# Mus musculus Tnfsf11 – Tumor necrosis factor ligand superfamily member 11 [O35235]

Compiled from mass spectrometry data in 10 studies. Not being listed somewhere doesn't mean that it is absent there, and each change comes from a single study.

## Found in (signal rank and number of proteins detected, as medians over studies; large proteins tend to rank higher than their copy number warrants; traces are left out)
T-cell blasts  #2000 of 4100 (1 study)
embryonic fibroblasts  #5000 of 8800 (1 study)
CD8+ T cells  #4600 of 7300 (2 studies, 4400 to 4800)

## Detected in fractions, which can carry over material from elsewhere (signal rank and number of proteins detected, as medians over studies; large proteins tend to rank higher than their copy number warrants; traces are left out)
T-cell blasts, exosomes  #290 of 3100 (1 study)

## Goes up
Cmtr1 conditional knockout vs control, in naive CD4 T cells from mouse lymph nodes, FACS sorted and activated for 20 h on plate-bound anti-CD3 and anti-CD28: 1.4-fold (n=4)
CD3/CD28 activation for 24 h vs non-stimulated, empty vector, in primary CD4+ T cells from mice transduced with an empty vector: 12-fold (n=4)
CD3/CD28 activation for 48 h vs non-stimulated, empty vector, in primary CD4+ T cells from mice transduced with an empty vector: 8.7-fold (n=4)
CD3/CD28 stimulation for 48 h vs not stimulated, Foxk1 knockout, in CD8+ T cells from wild-type mice: quantified only in KO 48 h (n=4)
TCR restimulation (4 h) vs unstimulated, in cytotoxic CD8+ T cells (CTL) generated in culture from P14 TCR-transgenic mouse lymphocytes: 5.7-fold (n=3)
anti-CD3 restimulation (4.5 h) vs IL-2 maintained unstimulated, both untreated, in mouse cytotoxic T lymphocytes (CD8+ effector T cells) expanded in culture: 3.8-fold (n=4)
hypoxia vs normoxia, wild type, in murine T cells: 3.2-fold (n=4)

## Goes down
PD184352 (2 uM) vs no inhibitor, both GP33-stimulated for 24 h, in CD8 T cells sorted from lymph nodes of P14 TCR-transgenic mice after in vitro peptide stimulation: 4.4-fold (n=3)
cycloheximide vs none, during 4.5 h anti-CD3 restimulation, wild type, in in vitro activated cytotoxic T lymphocytes from mouse, maintained in IL-2: 3.1-fold (n=4)
doxycycline (4.5 h) vs untreated, both restimulated with anti-CD3, in mouse cytotoxic T lymphocytes (CD8+ effector T cells) expanded in culture: 3.8-fold (n=4)

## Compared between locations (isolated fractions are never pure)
exosomes vs parental cell lysate, in Mus musculus T-cell blasts: 40-fold higher (n=3)